**Gm10260, Predicted gene 10260, Mus musculus**

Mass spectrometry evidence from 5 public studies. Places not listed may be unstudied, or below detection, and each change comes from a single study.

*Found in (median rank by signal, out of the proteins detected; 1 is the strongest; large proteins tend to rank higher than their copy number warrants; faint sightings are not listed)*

  kidney (Mus musculus with Mouse kidney parvovirus): no. 250 of 2100 (1 study)

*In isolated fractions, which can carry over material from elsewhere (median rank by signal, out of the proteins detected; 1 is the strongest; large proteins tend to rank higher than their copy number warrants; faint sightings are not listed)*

  B16-F10 cells, extracellular vesicles: no. 160 of 1300 (1 study)
  4T1 cells, extracellular vesicles: no. 240 of 1100 (1 study)
  bone marrow-derived dendritic cells, phagosomes: no. 540 of 2300 (1 study)
  forebrain excitatory neurons, nucleus: no. 620 of 2100 (1 study)